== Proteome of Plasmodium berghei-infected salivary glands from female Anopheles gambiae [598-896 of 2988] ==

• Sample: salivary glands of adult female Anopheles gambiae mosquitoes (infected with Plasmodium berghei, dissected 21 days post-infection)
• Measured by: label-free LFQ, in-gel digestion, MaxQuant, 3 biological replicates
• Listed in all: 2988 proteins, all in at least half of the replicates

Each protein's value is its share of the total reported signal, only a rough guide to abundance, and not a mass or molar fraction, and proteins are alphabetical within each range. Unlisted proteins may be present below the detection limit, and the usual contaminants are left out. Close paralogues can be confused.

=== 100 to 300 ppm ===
AP-1 complex subunit sigma 1/2 (AGAP004283); dipeptidyl-peptidase III (AGAP004394); coproporphyrinogen III oxidase (AGAP004749); bridging integrator (AGAP005076); Actin-binding LIM protein (AGAP005425); leucine-rich immune protein (Coil-less) (AGAP005744); Eukaryotic translation initiation factor 3 subunit I (AGAP006607); squid (AGAP006668); vitellogenic carboxypeptidase-like protein (AGAP007505); Chaperonin containing TCP1 subunit 8 (AGAP010588); unspecified product (AGAP011685); ankyrin (AGAP028730); unspecified product (AGAP029365); Guanine nucleotide-binding protein G(s) subunit alpha (G-s-alpha-60A).

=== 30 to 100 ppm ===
phosphoribosylaminoimidazole carboxylase (AGAP000180); xylulokinase (AGAP000220); oligopeptidase A (AGAP000252); unspecified product (AGAP000255); unspecified product (AGAP000295); unspecified product (AGAP000321); lysyl-tRNA synthetase, class II (AGAP000325); low density lipoprotein-related protein 2 (AGAP000331); programmed cell death protein 4 (AGAP000378); hydroxyacylglutathione hydrolase (AGAP000416); Probable methylthioribulose-1-phosphate dehydratase (AGAP000470); translation initiation factor 4B (AGAP000526); unspecified product (AGAP000545); kinesin family member 5 (AGAP000561); AMP deaminase (AGAP000577); Obg-like ATPase 1 (AGAP000672); phosphorylase kinase alpha/beta subunit (AGAP000708); membrane-associated progesterone receptor component 2 (AGAP000767); myosin VI (AGAP000776); aldehyde dehydrogenase family 7 member A1 (AGAP000881); lysosomal Pro-X carboxypeptidase (AGAP000994); ubiquitin-conjugating enzyme E2 L3 (AGAP001056); Ras-related protein Rab-8A (AGAP001211); 3-phosphoadenosine 5-phosphosulfate synthase (AGAP001256); karyopherin (importin) alpha 4 (AGAP001273); protein phosphatase 3, catalytic subunit (AGAP001279); mannose-1-phosphate guanylyltransferase (AGAP001299); unspecified product (AGAP001315).
unspecified product (AGAP001418); Bifunctional purine biosynthesis protein (AGAP001423); 26S proteasome 26S non-ATPase subunit N2 (AGAP001745); protein transport protein SEC23 (AGAP001759); V-type H+-transporting ATPase subunit G (AGAP001823); lipophorin (AGAP001826); arrestin domain-containing protein 3 (AGAP001894); butyryl-CoA dehydrogenase (AGAP001951); dynein heavy chain 1, cytosolic (AGAP002015); NADH dehydrogenase (ubiquinone) 1 beta subcomplex 8 (AGAP002020); nucleolar protein 56 (AGAP002063); nucleolar protein 58 (AGAP002171); glycine N-methyltransferase (AGAP002198); ATP-dependent RNA helicase DHX57 (AGAP002223); ubiquitin-conjugating enzyme E2 G1 (AGAP002251); vacuolar protein sorting 29 (AGAP002338); troponin T, fast skeletal muscle (AGAP002350); heterogeneous nuclear ribonucleoprotein A1/A3 (AGAP002374); dolichyl-diphosphooligosaccharide--protein glycosyltransferase (AGAP002396); Basic leucine zipper and W2 domain-containing protein 1 (AGAP002413); secreted ferritin G subunit (AGAP002464); 26S proteasome 26S non-ATPase subunit N1 (AGAP002481); translation initiation factor 4G (AGAP002502); hydroxybutyrate dehydrogenase (AGAP002521); unspecified product (AGAP002619); delta(3,5)-Delta(2,4)-dienoyl-CoA isomerase (AGAP002661); DnaJ (Hsp40) homolog, subfamily C, member 3 (AGAP002752); Chaperonin containing TCP1 subunit 3 (AGAP002759).
3-methylcrotonyl-CoA carboxylase beta subunit (AGAP002761); Chaperonin containing TCP1 subunit 7 (AGAP002762); Ras-related protein R-Ras2 (AGAP002812); Lipid storage droplets surface-binding protein 1 (AGAP002890); asparaginyl-tRNA synthetase (AGAP002969); Carbonic anhydrase (AGAP002992); syntaxin-binding protein 1 (AGAP003023); unspecified product (AGAP003043); 26S proteasome regulatory subunit T2 (AGAP003216); unspecified product (AGAP003219); LETM1 and EF-hand domain-containing protein 1, mitochondrial precursor (AGAP003296); DUF1794 domain-containing protein (AGAP003313); unspecified product (AGAP003440); leucyl aminopeptidase (AGAP003475); facilitated glucose transporter (solute carrier family 2) (AGAP003492); histone-lysine N-methyltransferase SUV39H (AGAP003597); F-type H+-transporting ATPase oligomycin sensitivity conferral protein (AGAP003599); ATP-dependent RNA helicase DBP2 (AGAP003663); annexin B10B (AGAP003721); regulator of chromosome condensation (AGAP003742); annexin B9 (AGAP003790); splicing factor, proline- and glutamine-rich (AGAP003794); sinuous (AGAP003809); NADH dehydrogenase (ubiquinone) 1 alpha subcomplex assembly factor 3 (AGAP003819); 26S proteasome alpha 1 subunit (AGAP003935); UMP-CMP kinase (AGAP003968); Elongator complex protein 1 (AGAP003979); unspecified product (AGAP003995).
hemomucin (AGAP004065); Serine/threonine-protein phosphatase 2A 56 kDa regulatory subunit epsilon (AGAP004096); uridine monophosphate synthetase (AGAP004175); Chaperonin containing TCP1 subunit 1 (AGAP004238); Receptor protein-tyrosine phosphatase 10d (AGAP004246); Glycerol-3-phosphate dehydrogenase (AGAP004437); glycogen synthase kinase 3 beta (AGAP004443); SNX5 protein (AGAP004487); unspecified product (AGAP004504); Innexin inx2 (AGAP004510); unspecified product (AGAP004528); protein kinase C substrate 80K-H (AGAP004609); signal recognition particle subunit SRP54 (AGAP004610); cortactin (AGAP004625); 3(2), 5-bisphosphate nucleotidase (AGAP004654); 26S proteasome 26S non-ATPase subunit N13 (AGAP004758); Ras-related protein Rap-1b precursor (AGAP004769); Xaa-Pro dipeptidase (AGAP004775); Mitochondrial pyruvate carrier (AGAP004906); 26S proteasome alpha 3 subunit (AGAP004960); 20S proteasome subunit beta 6 (AGAP004991); laminin subunit alpha (AGAP004993); calnexin (AGAP005032); unspecified product (AGAP005305); unspecified product (AGAP005369); unspecified product (AGAP005462); aspartyl-tRNA synthetase (AGAP005576); ADP-ribosylation factor GTPase-activating protein 2/3 (AGAP005609).
1,2-dihydroxy-3-keto-5-methylthiopentene dioxygenase (AGAP005618); puromycin-sensitive aminopeptidase (AGAP005728); guanine nucleotide-binding protein G(o) subunit alpha (AGAP005773); DnaJ homolog subfamily A member 1 (AGAP005981); unspecified product (AGAP006063); unspecified product (AGAP006108); Eukaryotic translation initiation factor 3 subunit L (AGAP006130); aldehyde oxidase (AGAP006220); RNA-binding protein 8A (AGAP006365); Copz1 protein (AGAP006522); malate/L-lactate dehydrogenase (AGAP006576); Ester hydrolase C11orf54 (AGAP006729); THO complex subunit 4 (AGAP006733); Adrenodoxin (AGAP006799); signal recognition particle subunit SRP19 (AGAP006895); ubiquitin-conjugating enzyme E2 variant (AGAP006937); Importin-4 (AGAP006942); AFG3 family protein (AGAP006949); mitochondrial carrier homolog 1 (AGAP006963); filamin (AGAP007006); sodium-dependent dicarboxylate transporter sdcS (AGAP007055); farnesyl diphosphate synthase (AGAP007104); Wurst (AGAP007138); DE-cadherin (AGAP007203); pre-mRNA-processing factor 19 (AGAP007217); aconitate hydratase 1 / homoaconitase (AGAP007258); succinate dehydrogenase (ubiquinone) iron-sulfur subunit (AGAP007309); unspecified product (AGAP007349).
translocation protein SEC63 (AGAP007361); FK506-binding protein (AGAP007473); DnaJ homolog subfamily C member 2 (AGAP007541); unspecified product (AGAP007575); cytosolic nonspecific dipeptidase (AGAP007619); sugar transporter ERD6-like 4 (AGAP007667); E3 UFM1-protein ligase 1 homolog (AGAP007742); sodium/potassium-transporting ATPase subunit beta (AGAP007791); unspecified product (AGAP007809); F-actin capping protein subunit beta (AGAP007864); Selenide, water dikinase (AGAP007967); sepiapterin reductase (AGAP008000); cytochrome P450 (AGAP008018); imaginal disc growth factor 4 (AGAP008061); Nidogen (entactin) (AGAP008193); Chaperonin containing TCP1 subunit 5 (AGAP008249); Phosphoglucomutase (AGAP008305); dolichyl-phosphate beta-glucosyltransferase (AGAP008315); thioester-containing protein 13 (AGAP008407); unspecified product (AGAP008432); oligosaccharyltransferase complex subunit epsilon (AGAP008491); bis(5-nucleosidyl)-tetraphosphatase (AGAP008495); glutaryl-CoA dehydrogenase (AGAP008501); glycyl-tRNA synthetase (AGAP008604); protein-tyrosine phosphatase (AGAP008708); hydroxymethylglutaryl-CoA lyase (AGAP008717); unspecified product (AGAP008770); unspecified product (AGAP008794).
26S proteasome alpha 5 subunit (AGAP008816); 20S proteasome subunit beta 4 (AGAP008837); minor histocompatibility antigen H13 (AGAP008838); D-3-phosphoglycerate dehydrogenase (AGAP008849); carnitine O-palmitoyltransferase 2 (AGAP008907); actin-related protein 2/3 complex subunit 1A (AGAP008908); unspecified product (AGAP008909); lupus La protein (AGAP008952); ubiquitin-like modifier-activating enzyme 5 (AGAP009012); Glia maturation factor beta (AGAP009059); Serine/threonine-protein phosphatase 2A 65 kDa regulatory subunit A beta isoform isoform c (AGAP009105); ATP-dependent RNA helicase DDX6/DHH1 (AGAP009135); glutathione S-transferase epsilon class 3 (AGAP009197); collagen type IV alpha (AGAP009200); Eukaryotic translation initiation factor 3 subunit H (AGAP009204); Sorting nexin-2 (AGAP009255); 26S proteasome beta 1 subunit (AGAP009271); peptide chain release factor subunit 3 (AGAP009310); unspecified product (AGAP009336); S-adenosylmethionine synthetase (AGAP009447); Chaperonin containing TCP1 subunit 4 (AGAP009505); CTP synthase (AGAP009624); GTP:AMP phosphotransferase mitochondrial (AGAP009660); serine protease inhibitor (serpin) 4 (AGAP009670); unspecified product (AGAP009672); Chaperonin containing TCP1 subunit 2 (AGAP009694); Alanyl-tRNA synthetase (AGAP009701); protein kinase, cGMP-dependent (AGAP009798).
USO1 vesicle docking protein homolog (AGAP009840); dolichol-phosphate mannosyltransferase (AGAP009866); proton-coupled amino acid transporter (AGAP009896); dihydrodiol dehydrogenase / D-xylose 1-dehydrogenase (NADP) (AGAP009945); oligosaccharyltransferase complex subunit gamma (AGAP010010); phosphatidylinositol-binding clathrin assembly protein (AGAP010087); GMP synthase (glutamine-hydrolysing) (AGAP010139); myosin I (AGAP010160); beta-ureidopropionase (AGAP010229); 26S proteasome alpha 6 subunit (AGAP010253); glutaminyl-tRNA synthetase (AGAP010267); eukaryotic peptide chain release factor subunit (AGAP010310); valyl-tRNA synthetase (AGAP010420); S-(hydroxymethyl)glutathione dehydrogenase (AGAP010499); aminoacyl tRNA synthase complex-interacting multifunctional protein 1 (AGAP010586); TNF receptor-associated protein 1 (AGAP010691); 6-phosphogluconolactonase (AGAP010866); signal recognition particle receptor subunit alpha (AGAP010894); porphobilinogen synthase (AGAP010935); aldehyde reductase (AGAP011050); Inosine-5-monophosphate dehydrogenase (AGAP011133); eukaryotic translation initiation factor 2 subunit alpha (AGAP011190); Failed axon connections protein (AGAP011334); Ras-related protein Rab-6A (AGAP011363); Eukaryotic translation initiation factor 3 subunit K (AGAP011580); unspecified product (AGAP011584); palmitoyltransferase ZDHHC17 (AGAP011732); growth factor receptor-binding protein 2 (AGAP011768).
mitochondrial trans-2-enoyl-CoA reductase (AGAP011834); signal peptidase complex subunit 2 (AGAP011842); unspecified product (AGAP011908); unspecified product (AGAP011914); Protein RER1 (AGAP011996); unspecified product (AGAP012013); ATP-dependent RNA helicase DDX5/DBP2 (AGAP012045); HIV-1 Vpr-binding protein (AGAP012134); 26S proteasome 26S non-ATPase subunit N8 (AGAP012135); cysteinyl-tRNA synthetase (AGAP012283); ornithine decarboxylase (AGAP012308); Hydroxysteroid dehydrogenase-like protein 2 (AGAP012513); vesicle-fusing ATPase (AGAP012684); mRNA binding protein (AGAP013112); NAD-dependent deacetylase (AGAP013148); Nitrilase homolog 2 (AGAP013231); unspecified product (AGAP028157); Polypeptide N-acetylgalactosaminyltransferase (AGAP028708); unspecified product (AGAP029459); unspecified product (AGAP029545); unspecified product (AGAP029574); hexokinase (AGAP029633); unspecified product (AGAP029644); argonaute 2 (AGAP029751); unspecified product (AGAP029821); AAA domain-containing protein (AGAP029916); Serrate RNA effector molecule homolog (Ars2); CLIP domain-containing serine protease B4 (CLIPB4).
Eukaryotic translation initiation factor 3 subunit B (eIF3-S9); Enolase (ENO) from Plasmodium berghei; IMP1-like protein, putative (PBANKA_0214500) from Plasmodium berghei; 40S ribosomal protein S23, putative (PBANKA_0405300) from Plasmodium berghei; 40S ribosomal protein S19, putative (PBANKA_0522800) from Plasmodium berghei; conserved Plasmodium protein, unknown function (PBANKA_0605900) from Plasmodium berghei; 60S ribosomal protein L11a, putative (PBANKA_0617100) from Plasmodium berghei; 40S ribosomal protein S10, putative (PBANKA_0617200) from Plasmodium berghei; GPI-anchored micronemal antigen, putative (PBANKA_0701900) from Plasmodium berghei; protein disulfide-isomerase, putative (PBANKA_0702800) from Plasmodium berghei; heat shock protein 90, putative (PBANKA_0805700) from Plasmodium berghei; glideosome-associated protein 50, putative (PBANKA_0819000) from Plasmodium berghei; thioredoxin-like protein 1, putative (PBANKA_0820200) from Plasmodium berghei; 60S ribosomal protein L28, putative (PBANKA_0906500) from Plasmodium berghei; T-complex protein 1 subunit alpha, putative (PBANKA_0916200) from Plasmodium berghei; 40S ribosomal protein S18, putative (PBANKA_0922100) from Plasmodium berghei; 60S ribosomal protein L36, putative (PBANKA_0937700) from Plasmodium berghei; eukaryotic translation initiation factor 2 subunit gamma, putative (PBANKA_1031900) from Plasmodium berghei; 6-cysteine protein (PBANKA_1107600) from Plasmodium berghei; RNA pseudouridylate synthase, putative (PBANKA_1111000) from Plasmodium berghei; ribosomal protein L27a, putative (PBANKA_1117500) from Plasmodium berghei; 40S ribosomal protein S15, putative (PBANKA_1135100) from Plasmodium berghei; inner membrane complex protein 1c (PBANKA_1202000) from Plasmodium berghei; peptidyl-prolyl cis-trans isomerase, putative (PBANKA_1216500) from Plasmodium berghei; inner membrane complex protein 1g, putative (PBANKA_1240600) from Plasmodium berghei; elongation factor 2, putative (PBANKA_1314800) from Plasmodium berghei; ATP-dependent RNA helicase DBP5, putative (PBANKA_1322700) from Plasmodium berghei; 60S ribosomal protein L27, putative (PBANKA_1324400) from Plasmodium berghei.
eukaryotic initiation factor 4a, putative (PBANKA_1331900) from Plasmodium berghei; 60S ribosomal protein L18, putative (PBANKA_1354400) from Plasmodium berghei; thioredoxin-related protein, putative (PBANKA_1365200) from Plasmodium berghei; V-type proton ATPase catalytic subunit A, putative (PBANKA_1410400) from Plasmodium berghei; 40S ribosomal protein S16, putative (PBANKA_1423600) from Plasmodium berghei.